## P3H4 (Endoplasmic reticulum protein SC65), Sus scrofa [A0A4X1U667]

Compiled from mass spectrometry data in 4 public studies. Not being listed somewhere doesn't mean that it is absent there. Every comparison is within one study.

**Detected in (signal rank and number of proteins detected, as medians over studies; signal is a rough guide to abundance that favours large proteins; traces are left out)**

anterior pituitary cells: no. 1400 of 6400 (1 study)
endometrium: no. 2500 of 5100 (1 study)
pituitary gland: no. 3200 of 6400 (1 study)

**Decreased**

240 days vs 60 days of age [backfat of Ningxiang barrow pigs]: 1.5× (n=3)
360 days vs 60 days of age [backfat of Ningxiang barrow pigs]: 1.3× (n=3)